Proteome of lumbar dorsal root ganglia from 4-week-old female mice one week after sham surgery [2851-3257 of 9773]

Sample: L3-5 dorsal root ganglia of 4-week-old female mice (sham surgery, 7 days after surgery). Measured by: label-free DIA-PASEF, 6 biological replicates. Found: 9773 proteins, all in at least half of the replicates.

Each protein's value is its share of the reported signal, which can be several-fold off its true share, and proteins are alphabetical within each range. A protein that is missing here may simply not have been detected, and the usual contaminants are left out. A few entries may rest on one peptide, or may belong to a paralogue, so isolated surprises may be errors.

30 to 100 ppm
Serine/threonine-protein kinase LMTK1 (Aatk); ABC-type oligopeptide transporter ABCB9 (Abcb9); Palmitoyl-protein thioesterase ABHD10, mitochondrial (Abhd10); Monoacylglycerol lipase ABHD6 (Abhd6); Actin-binding LIM protein 1 (Ablim1); Disintegrin and metalloproteinase domain-containing protein 23 (Adam23); ADP-dependent glucokinase (Adpgk); Adipocyte enhancer-binding protein 1 (Aebp1); Actin filament-associated protein 1-like 2 (Afap1l2); Afamin (Afm); Arf-GAP with GTPase, ANK repeat and PH domain-containing protein 3 (Agap3); 1-acyl-sn-glycerol-3-phosphate acyltransferase alpha (Agpat1); 1-acyl-sn-glycerol-3-phosphate acyltransferase delta (Agpat4); Agrin (Agrn); Putative adenosylhomocysteinase 3 (Ahcyl2); Adenylate kinase isoenzyme 5 (Ak5); 1,5-anhydro-D-fructose reductase (Akr1e2); Cytosolic 10-formyltetrahydrofolate dehydrogenase (Aldh1l1); Alpha-methylacyl-CoA racemase (Amacr); Ankyrin repeat and MYND domain-containing protein 2 (Ankmy2); Anoctamin-6 (Ano6); Amine oxidase [copper-containing] 3 (Aoc3); AP-1 complex subunit sigma-1A (Ap1s1); AP-3 complex subunit beta-1 (Ap3b1/Ap3b2); AP-4 complex subunit epsilon-1 (Ap4e1); Amyloid beta precursor like protein 2 (Aplp2/App); Rho GTPase-activating protein 17 (Arhgap17); Rho GTPase-activating protein 32 (Arhgap32); Armadillo repeat-containing protein 6 (Armc6); Actin-related protein 2/3 complex subunit 1A (Arpc1a).
cAMP-regulated phosphoprotein 19 (Arpp19/Ensa); Cysteine protease ATG4B (Atg4b); Ubiquitin-like modifier-activating enzyme ATG7 (Atg7); Plasma membrane calcium-transporting ATPase 2 (Atp2b2); V-type proton ATPase subunit S1 (Atp6ap1); Beta-1,3-glucosyltransferase (B3glct); BRISC and BRCA1-A complex member 2 (Babam2); Protein bicaudal D homolog 2 (Bicd2); BRD4-interacting chromatin-remodeling complex-associated protein (Bicra); Dual E2 ubiquitin-conjugating enzyme/E3 ubiquitin-protein ligase BIRC6 (Birc6); Serine/threonine-protein kinase BRSK2 (Brsk2); Guided entry of tail-anchored proteins factor CAMLG (Camlg); Calmodulin-regulated spectrin-associated protein 2 (Camsap2); Cullin-associated NEDD8-dissociated protein 2 (Cand2); F-actin-uncapping protein LRRC16A (Carmil1); Probable cysteine--tRNA ligase, mitochondrial (Cars2); Peripheral plasma membrane protein CASK (Cask); E3 ubiquitin-protein ligase Hakai (Cbll1); Cell division cycle and apoptosis regulator protein 1 (Ccar1); Coiled-coil domain-containing protein 91 (Ccdc91); Cell division cycle protein 16 homolog (Cdc16); Serine/threonine-protein kinase MRCK alpha (Cdc42bpa); Cyclin-dependent kinase 9 (Cdk9); Ceramide synthase 4 (Cers4); Cilia- and flagella-associated protein 36 (Cfap36); Cilia- and flagella-associated protein 410 (Cfap410); Complement factor B (Cfb); Chitinase-like protein 3 (Chil3); Charged multivesicular body protein 1a (Chmp1a); Charged multivesicular body protein 1B1 (Chmp1b1/Chmp1b2).
Charged multivesicular body protein 2b (Chmp2b); Probable cytosolic iron-sulfur protein assembly protein CIAO1 (Ciao1); CAP-Gly domain-containing linker protein 1 (Clip1/Clip2); ATP-dependent Clp protease proteolytic subunit, mitochondrial (Clpp); Metal transporter CNNM3 (Cnnm3); Conserved oligomeric Golgi complex subunit 2 (Cog2); Conserved oligomeric Golgi complex subunit 5 (Cog5); Collagen alpha-1(II) chain (Col2a1); COMM domain-containing protein 1 (Commd1); Catechol O-methyltransferase domain-containing protein 1 (Comtd1); COP9 signalosome complex subunit 7a (Cops7a); COP9 signalosome complex subunit 7b (Cops7b); 2-methoxy-6-polyprenyl-1,4-benzoquinol methylase, mitochondrial (Coq5); Oxygen-dependent coproporphyrinogen-III oxidase, mitochondrial (Cpox); Rootletin (Crocc); Quinone oxidoreductase-like protein 1 (Cryzl1); Cleavage stimulation factor subunit 1 (Cstf1); C-terminal-binding protein 2 (Ctbp2); CBP80/20-dependent translation initiation factor (Ctif); Catenin alpha-3 (Ctnna3); CTP synthase 1 (Ctps1); CTP synthase 2 (Ctps2); Nucleolar RNA helicase 2 (Ddx21); DEP domain-containing mTOR-interacting protein (Deptor); Diacylglycerol kinase epsilon (Dgke); Diacylglycerol kinase zeta (Dgkz); Disks large homolog 1 (Dlg1); DnaJ homolog subfamily A member 3, mitochondrial (Dnaja3); DnaJ homolog subfamily C member 16 (Dnajc16); Dedicator of cytokinesis protein 6 (Dock6/Dock7).
Dipeptidase 1 (Dpep1); 2-(3-amino-3-carboxypropyl)histidine synthase subunit 2 (Dph2); D-aminoacyl-tRNA deacylase 1 (Dtd1); Dymeclin (Dym); Double zinc ribbon and ankyrin repeat-containing protein 1 (Dzank1); Epidermal growth factor receptor (Egfr); ELMO domain-containing protein 2 (Elmod2); Elongator complex protein 3 (Elp3); ER membrane protein complex subunit 10 (Emc10); Ectonucleotide pyrophosphatase/phosphodiesterase family member 1 (Enpp1); Ectonucleoside triphosphate diphosphohydrolase 5 (Entpd5); Ephrin type-A receptor 2 (Epha2); Bifunctional epoxide hydrolase 2 (Ephx2); Epsin-1 (Epn1); Ergosterol biosynthetic protein 28 homolog (Erg28); ERI1 exoribonuclease 3 (Eri3); Ethanolamine kinase 1 (Etnk1); Exocyst complex component 1 (Exoc1); Exocyst complex component 7 (Exoc7); Fatty-acid amide hydrolase 1 (Faah); Fatty acid desaturase 3 (Fads3); Constitutive coactivator of PPAR-gamma-like protein 2 (Fam120c); Protein FAM177A1 (Fam177a1); Protein FAM91A1 (Fam91a1); FAST kinase domain-containing protein 2, mitochondrial (Fastkd2); F-box only protein 22 (Fbxo22); F-BAR domain only protein 1 (Fcho1); Peptidyl-prolyl cis-trans isomerase FKBP10 (Fkbp10); Glutamate carboxypeptidase 2 (Folh1); FAD-dependent oxidoreductase domain-containing protein 1 (Foxred1).
FERM domain-containing protein 4A (Frmd4a); Fibronectin type III and SPRY domain-containing protein 1 (Fsd1); Galactokinase (Galk1); GRIP and coiled-coil domain-containing protein 1 (Gcc1); GRIP and coiled-coil domain-containing protein 2 (Gcc2); Glycine cleavage system H protein, mitochondrial (Gcsh); Guanine deaminase (Gda); Ribosome-releasing factor 2, mitochondrial (Gfm2); Gamma-glutamylcyclotransferase (Ggct); Gap junction alpha-1 protein (Gja1); Gap junction beta-1 protein (Gjb1); Beta-galactosidase (Glb1); Glutaredoxin-related protein 5, mitochondrial (Glrx5); Cytokine-like nuclear factor N-PAC (Glyr1); Guanine nucleotide-binding protein subunit alpha-12 (Gna12); Guanine nucleotide-binding protein subunit beta-5 (Gnb5); Glucosamine-6-phosphate deaminase 1 (Gnpda1/Gnpda2); Golgin subfamily A member 5 (Golga5); Golgi SNAP receptor complex member 1 (Gosr1); Glutathione peroxidase 7 (Gpx7); Progranulin (Grn); G-rich sequence factor 1 (Grsf1); GSK3B-interacting protein (Gskip); Glutathione S-transferase Mu 7 (Gstm7); GTP-binding protein 1 (Gtpbp1); PTB domain-containing engulfment adapter protein 1 (Gulp1); Glycogen [starch] synthase, muscle (Gys1); Host cell factor 1 (Hcfc1); Histone deacetylase 2 (Hdac2); HEAT repeat-containing protein 6 (Heatr6).
Hepatic and glial cell adhesion molecule (Hepacam); Huntingtin-interacting protein 1 (Hip1); Non-histone chromosomal protein HMG-17 (Hmgn2); Histidine-rich glycoprotein (Hrg); Heparan sulfate 2-O-sulfotransferase 1 (Hs2st1); Isoamyl acetate-hydrolyzing esterase 1 homolog (Iah1); Iap; Ig gamma-2A chain C region, A allele (Ighg); IgLON family member 5 (Iglon5); 2-hydroxyacyl-CoA lyase 2 (Ilvbl); Protein IMPACT (Impact); Inverted formin-2 (Inf2); Importin-4 (Ipo4); Isochorismatase domain-containing protein 1 (Isoc1); Isochorismatase domain-containing protein 2A (Isoc2a); Integrin alpha-1 (Itga1); Tyrosine-protein kinase JAK1 (Jak1); Lysine-specific histone demethylase 1A (Kdm1a); KH domain-containing, RNA-binding, signal transduction-associated protein 3 (Khdrbs3); Kinesin-like protein KIF1B (Kif1b); Kinesin-like protein KIF3B (Kif3b/Kif3c); Ragulator complex protein LAMTOR1 (Lamtor1); LanC-like protein 2 (Lancl2); Lipase maturation factor 1 (Lmf1); Lysophospholipid acyltransferase LPCAT4 (Lpcat4); Phosphatidate phosphatase LPIN1 (Lpin1); Leucine-rich repeat-containing protein 47 (Lrrc47); Latent-transforming growth factor beta-binding protein 4 (Ltbp4); LYR motif-containing protein 4 (Lyrm4); Target of rapamycin complex 2 subunit MAPKAP1 (Mapkap1).
Mast cell protease 3 (Mcpt3); Mapk-regulated corepressor-interacting protein 1 (Mcrip1); Mediator of DNA damage checkpoint protein 1 (Mdc1); Microfibrillar-associated protein 2 (Mfap2); Melanoma inhibitory activity protein 2 (Mia2); MICOS complex subunit Mic10 (Micos10); Mid1-interacting protein 1 (Mid1ip1); Migration and invasion enhancer 1 (Mien1); Myeloid leukemia factor 2 (Mlf2); Muscular LMNA-interacting protein (Mlip); Target of rapamycin complex subunit LST8 (Mlst8); Methylmalonic aciduria type A homolog, mitochondrial (Mmaa); Corrinoid adenosyltransferase MMAB (Mmab); Myosin phosphatase Rho-interacting protein (Mprip); Mitochondrial inner membrane protein Mpv17 (Mpv17); Large ribosomal subunit protein bL12m (Mrpl12); Large ribosomal subunit protein uL23m (Mrpl23); Large ribosomal subunit protein mL49 (Mrpl49); Large ribosomal subunit protein mL62 (Mrpl58); Small ribosomal subunit protein mS22 (Mrps22); Magnesium transporter MRS2 homolog, mitochondrial (Mrs2); Metastasis-associated protein MTA1 (Mta1/Mta2/Mta3); ATP synthase F(0) complex subunit a (Mtatp6); Phosphatidylinositol-3,5-bisphosphate 3-phosphatase MTMR2 (Mtmr2); Phosphatidylinositol-3,5-bisphosphate 3-phosphatase MTMR6 (Mtmr6); Phosphatidylinositol-3-phosphate phosphatase MTMR7 (Mtmr7); Myosin-IIIb (Myo3b); Unconventional myosin-VI (Myo6); N-acylethanolamine-hydrolyzing acid amidase (Naaa); N-acetyl-D-glucosamine kinase (Nagk).
SH2/SH3 adapter protein Nck1 (Nck1); Nebl; N-terminal EF-hand calcium-binding protein 1 (Necab1); Neurofascin (Nfasc); Magnesium transporter NIPA1 (Nipa1); Nischarin (Nisch); Nucleolar and coiled-body phosphoprotein 1 (Nolc1); NAD(P)H dehydrogenase [quinone] 1 (Nqo1); Nucleobindin-2 (Nucb2); NudC domain-containing protein 1 (Nudcd1); Nuclear pore complex protein Nup133 (Nup133); Protein odr-4 homolog (Odr4); 2-oxoglutarate and iron-dependent oxygenase domain-containing protein 3 (Ogfod3); Olfactomedin-like protein 3 (Olfml3); 5-oxoprolinase (Oplah); Protein OS-9 (Os9); P2X purinoceptor 3 (P2rx3); Prolyl 3-hydroxylase 1 (P3h1); Polyadenylate-binding protein 2 (Pabpn1); Phosphofurin acidic cluster sorting protein 2 (Pacs2); Platelet-activating factor acetylhydrolase IB subunit alpha1 (Pafah1b3); Polyadenylate-binding protein-interacting protein 1 (Paip1); Paladin (Pald1); Palmdelphin (Palmd); Membrane progesterone receptor epsilon (Paqr9); Pericentriolar material 1 protein (Pcm1); Dual specificity calcium/calmodulin-dependent 3',5'-cyclic nucleotide phosphodiesterase 1C (Pde1c); Protein disulfide-isomerase A5 (Pdia5); PDZ and LIM domain protein 4 (Pdlim4); Pyruvate dehydrogenase phosphatase regulatory subunit, mitochondrial (Pdpr).
Sister chromatid cohesion protein PDS5 homolog B (Pds5b); Peroxisomal membrane protein 11B (Pex11b); Peroxisomal biogenesis factor 19 (Pex19); Phosphoribosylformylglycinamidine synthase (Pfas); Phosphoacetylglucosamine mutase (Pgm3); CDP-diacylglycerol--glycerol-3-phosphate 3-phosphatidyltransferase, mitochondrial (Pgs1); PH domain leucine-rich repeat-containing protein phosphatase 1 (Phlpp1); Phytanoyl-CoA hydroxylase-interacting protein (Phyhip); Phosphatidylinositol 4-kinase type 2-alpha (Pi4k2a); GPI-anchor transamidase (Pigk); GPI-anchor transamidase component PIGT (Pigt); Phosphoinositide-interacting protein (Pirt); Proteolipid protein 2 (Plp2); Phospholipid phosphatase 3 (Plpp3); Plexin-A1 (Plxna1); Mitochondrial-processing peptidase subunit beta (Pmpcb); Polymerase delta-interacting protein 3 (Poldip3); DNA-directed RNA polymerase II subunit RPB1 (Polr2a); Peptidyl-prolyl cis-trans isomerase F, mitochondrial (Ppif); Peptidyl-prolyl cis-trans isomerase G (Ppig); Serine/threonine-protein phosphatase 2A 55 kDa regulatory subunit B delta isoform (Ppp2r2d); Pre-mRNA-splicing factor 38B (Prpf38b); U4/U6 small nuclear ribonucleoprotein Prp4 (Prpf4); Protein PRRC2A (Prrc2a); 26S proteasome non-ATPase regulatory subunit 9 (Psmd9); Prostacyclin synthase (Ptgis); Prostaglandin reductase 1 (Ptgr1); Tyrosine-protein phosphatase non-receptor type 23 (Ptpn23); Pumilio homolog 1 (Pum1); Ras-related protein Rab-28 (Rab28).
Ras-related protein Rab-32 (Rab32); Rab3 GTPase-activating protein catalytic subunit (Rab3gap1); Ras-related protein Rab-4A (Rab4a/Rab4b); Ras-related protein Rab-8A (Rab8a); Rab GTPase-activating protein 1 (Rabgap1); Geranylgeranyl transferase type-2 subunit alpha (Rabggta); Rab-like protein 3 (Rabl3); Rap1 GTPase-activating protein 1 (Rap1gap); Rap1 GTPase-activating protein 2 (Rap1gap2); Ras-related protein Rap-2b (Rap2b); Probable arginine--tRNA ligase, mitochondrial (Rars2); Serine hydrolase RBBP9 (Rbbp9); RAB11-binding protein RELCH (Relch); RalBP1-associated Eps domain-containing protein 1 (Reps1/Reps2); Replication factor C subunit 4 (Rfc4); Riboflavin kinase (Rfk); Rho-related GTP-binding protein RhoC (Rhoc); Chaperone Ric-8A (Ric8a); RAD50-interacting protein 1 (Rint1); E3 ubiquitin-protein ligase RNF170 (Rnf170); E3 ubiquitin-protein ligase RNF31 (Rnf31); RNA-binding protein Ro60 (RO60); Rho-associated protein kinase 1 (Rock1/Rock2); Protein rogdi homolog (Rogdi); Ribosomal RNA-processing protein 7 homolog A (Rrp7a); Rhotekin (Rtkn); NAD(P)H oxidoreductase RTN4IP1, mitochondrial (Rtn4ip1); RUN and FYVE domain-containing protein 1 (Rufy1); Sacsin (Sacs); S-arrestin (Sag).
Histone deacetylase complex subunit SAP18 (Sap18); Store-operated calcium entry-associated regulatory factor (Saraf); NAD(+) hydrolase SARM1 (Sarm1); Secretory carrier-associated membrane protein 1 (Scamp1); Protein scribble homolog (Scrib); Nucleoporin SEH1 (Seh1l); Selenoprotein M (Selenom); Serine hydrolase-like protein (Serhl); Serine incorporator 1 (Serinc1); Alpha-1-antitrypsin 1-5 (Serpina1e); Corticosteroid-binding globulin (Serpina6); Leukocyte elastase inhibitor B (Serpinb1b); Alpha-2-antiplasmin (Serpinf2); Plasma protease C1 inhibitor (Serping1); Histone-lysine N-methyltransferase SETD7 (Setd7); Splicing factor 3B subunit 4 (Sf3b4); Small glutamine-rich tetratricopeptide repeat-containing protein beta (Sgtb); SH3 domain-containing kinase-binding protein 1 (Sh3kbp1); Leucine-rich repeat protein SHOC-2 (Shoc2); Solute carrier family 12 member 1 (Slc12a1/Slc12a2); Excitatory amino acid transporter 1 (Slc1a3); Electrogenic aspartate/glutamate antiporter SLC25A13, mitochondrial (Slc25a13); Mitochondrial nicotinamide adenine dinucleotide transporter SLC25A51 (Slc25a51); Solute carrier family 35 member F6 (Slc35f6); Sodium-dependent neutral amino acid transporter SLC6A17 (Slc6a17); Sodium/hydrogen exchanger 9 (Slc9a9); STE20-like serine/threonine-protein kinase (Slk); Sarcolemmal membrane-associated protein (Slmap); Stromal membrane-associated protein 2 (Smap2); SWI/SNF-related matrix-associated actin-dependent regulator of chromatin subfamily A member 1 (Smarca1/Smarca5).
SWI/SNF-related matrix-associated actin-dependent regulator of chromatin subfamily A member 2 (Smarca2/Smarca4); Serine/threonine-protein kinase SMG1 (Smg1); Small integral membrane protein 1 (Smim1); SNW domain-containing protein 1 (Snw1); Sulfide:quinone oxidoreductase, mitochondrial (Sqor); Polyprenal reductase (Srd5a3); Serine/arginine-rich splicing factor 10 (Srsf10); Sarcospan (Sspn); Alpha-N-acetylneuraminate alpha-2,8-sialyltransferase ST8SIA3 (St8sia3); Starch-binding domain-containing protein 1 (Stbd1); Stonin-2 (Ston2); Striatin-3 (Strn3); Small ubiquitin-related modifier 3 (Sumo3); SUN domain-containing protein 1 (Sun1); FACT complex subunit SPT16 (Supt16h); Surfeit locus protein 1 (Surf1); Nesprin-1 (Syne1); Nesprin-2 (Syne2); Synaptojanin-2-binding protein (Synj2bp); RISC-loading complex subunit TARBP2 (Tarbp2); F-box-like/WD repeat-containing protein TBL1X (Tbl1x); Transducin beta-like protein 3 (Tbl3); Transcription elongation regulator 1 (Tcerg1); Transcription factor 20 (Tcf20); Ribosome quality control complex subunit TCF25 (Tcf25); Tudor domain-containing protein 7 (Tdrd7); Telomeric repeat-binding factor 2 (Terf2); Testis-expressed protein 2 (Tex2); Transcription factor A, mitochondrial (Tfam); Tuftelin-interacting protein 11 (Tfip11).
Trans-Golgi network integral membrane protein 1 (Tgoln1); TIP41-like protein (Tiprl); TLC domain-containing protein 4 (Tlcd4); Transmembrane protein 11, mitochondrial (Tmem11); Transmembrane protein 160 (Tmem160); Transmembrane protein 161B (Tmem161b); Tumor necrosis factor alpha-induced protein 8-like protein 1 (Tnfaip8l1); 182 kDa tankyrase-1-binding protein (Tnks1bp1); Troponin C, skeletal muscle (Tnnc2); DNA topoisomerase 3-beta-1 (Top3b); Tripartite motif-containing protein 46 (Trim46); Multifunctional methyltransferase subunit TRM112-like protein (Trmt112); Translin-associated protein X (Tsnax); Tetraspanin-15 (Tspan15); Tetratricopeptide repeat protein 23-like (Ttc23l); Tetratricopeptide repeat protein 5 (Ttc5); Alpha-taxilin (Txlna); Thioredoxin, mitochondrial (Txn2); Uveal autoantigen with coiled-coil domains and ankyrin repeats (Uaca); UDP-N-acetylhexosamine pyrophosphorylase (Uap1); Ubiquitin-associated domain-containing protein 2 (Ubac2); Ubiquitin-associated and SH3 domain-containing protein B (Ubash3b); Ubiquitin conjugation factor E4 A (Ube4a); Ubiquilin-1 (Ubqln1/Ubqln2); UBX domain-containing protein 4 (Ubxn4); Ubiquitin carboxyl-terminal hydrolase isozyme L5 (Uchl5); Ufm1-specific protease 2 (Ufsp2); UDP-glucose 6-dehydrogenase (Ugdh); Ubiquitin carboxyl-terminal hydrolase 19 (Usp19); UV radiation resistance-associated protein (Uvrag).
Vesicle-associated membrane protein 3 (Vamp3); Vitamin K epoxide reductase complex subunit 1-like protein 1 (Vkorc1l1); Vacuolar protein sorting-associated protein 11 homolog (Vps11); Intermembrane lipid transfer protein VPS13A (Vps13a); Intermembrane lipid transfer protein VPS13C (Vps13c); Vacuolar protein-sorting-associated protein 25 (Vps25); Vacuolar protein sorting-associated protein 26C (Vps26c); Vacuolar protein sorting-associated protein 52 homolog (Vps52); von Willebrand factor (Vwf); WD repeat-containing protein 11 (Wdr11); WD repeat-containing protein 37 (Wdr37); WD repeat-containing protein 44 (Wdr44); Zinc finger C2HC domain-containing protein 1A (Zc2hc1a); Zinc finger protein-like 1 (Zfpl1); Zinc finger RNA-binding protein (Zfr); NFX1-type zinc finger-containing protein 1 (Znfx1); Protein zyg-11 homolog B (Zyg11b).